**LDBPK_292560 – Heat shock protein 20, putative in Leishmania donovani**

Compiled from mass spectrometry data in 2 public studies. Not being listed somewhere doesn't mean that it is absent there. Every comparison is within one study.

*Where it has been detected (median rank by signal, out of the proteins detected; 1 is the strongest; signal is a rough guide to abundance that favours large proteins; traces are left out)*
  axenic amastigotes [#1000 of 2500 (1 study)]
  cultured cells [#2400 of 5800 (2 studies, 2300 to 2600)]

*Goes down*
  24 h putrescine starvation vs putrescine-supplemented 0 h, in Leishmania donovani ornithine decarboxylase deletion (del-odc) promastigotes: 1.6× (n=3)
  48 h putrescine starvation vs putrescine-supplemented 0 h, in Leishmania donovani ornithine decarboxylase deletion (del-odc) promastigotes: 1.7× (n=3)
  24 h spermidine starvation vs spermidine-supplemented 0 h, in Leishmania donovani spermidine synthase deletion (del-spdsyn) promastigotes: 1.4× (n=3)